## glo1 Lactoylglutathione lyase in Danio rerio

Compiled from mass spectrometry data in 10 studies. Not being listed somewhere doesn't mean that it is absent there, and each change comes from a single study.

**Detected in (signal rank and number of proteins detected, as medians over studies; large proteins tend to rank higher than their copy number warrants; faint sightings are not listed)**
- gastrointestinal tract; no. 120 of 1700 (1 study)
- sperm; no. 640 of 4700 (1 study)
- endothelial cells; no. 420 of 2000 (1 study)
- PAC2 cells; no. 880 of 6400 (1 study)
- eye; no. 670 of 2700 (1 study)
- embryo; no. 930 of 3800 (1 study)
- liver; no. 1100 of 5200 (1 study)
- larval trunk; no. 1600 of 5700 (1 study)
- atrium; no. 1700 of 5300 (1 study)
- ventricle; no. 1900 of 5000 (1 study)

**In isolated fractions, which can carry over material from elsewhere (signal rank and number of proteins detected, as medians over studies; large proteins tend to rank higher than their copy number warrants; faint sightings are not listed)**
- lens, cortex; no. 260 of 1600 (1 study)
- lens, nucleus; no. 340 of 1500 (1 study)